# Homo sapiens Mammaglobin-B (SCGB2A1) [O75556]

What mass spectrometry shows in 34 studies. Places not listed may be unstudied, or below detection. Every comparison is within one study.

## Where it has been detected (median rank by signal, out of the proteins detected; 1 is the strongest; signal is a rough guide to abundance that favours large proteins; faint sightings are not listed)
* tear fluid; rank 7 of 1800 (9 studies, middle half 6 to 10)
* ocular surface; rank 8 of 1600 (1 study)
* tear fluid and conjunctival cells; rank 23 of 1100 (1 study)
* soleus muscle; rank 73 of 5800 (1 study)
* uterine fluid; rank 290 of 2400 (1 study)
* sputum; rank 390 of 1500 (2 studies, 290 to 480)
* sweat; rank 410 of 920 (2 studies, 390 to 440)
* epiretinal membrane; rank 640 of 1200 (1 study)
* skin dermal-epidermal junction; rank 590 of 920 (1 study)
* ovarian tumor; rank 1700 of 6400 (1 study)
* nasal secretions; rank 850 of 1400 (1 study)
* blood serum; rank 890 of 1300 (1 study)
* amniotic fluid; rank 1000 of 1800 (1 study)
* sperm; rank 1800 of 4000 (3 studies, 1000 to 4900)
* skin; rank 1900 of 3400 (1 study)
* colon organoids; rank 3000 of 7500 (1 study)
* Merkel cell carcinoma xenograft tumor (Homo sapiens with Mus musculus); rank 7000 of 11000 (1 study)

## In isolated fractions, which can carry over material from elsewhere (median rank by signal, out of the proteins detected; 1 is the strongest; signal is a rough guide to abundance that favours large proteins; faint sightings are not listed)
* spinal microtissues, culture medium; rank 150 of 830 (1 study)

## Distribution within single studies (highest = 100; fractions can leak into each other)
* DND-41 cells 100, TANOUE cells 24, HAL-01 cells 22, 380 cells 19, down to TMD5 cells 14

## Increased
* SARS-CoV-2 infection (24 h) vs mock [human Calu-3 cells]: 1.6× (n=3)
* abrocitinib 4 weeks vs before treatment, lesional skin [skin tape strips from adults with moderate-to-severe atopic dermatitis, abrocitinib arm]: 3.2× (n=11)

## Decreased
* Sjögren's syndrome dry eye vs healthy subjects [tear fluid collected on Schirmer strips from human adults]: 32× (n=6)

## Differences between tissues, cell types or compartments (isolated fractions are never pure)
* late vs early endosomes, infected without amphotericin B [Homo sapiens A549 cells]: 2.2× higher (n=3)
* PC3 vs 22RV1 cells, both vehicle controls in full medium [Homo sapiens]: quantified only in 22RV1 control (n=2)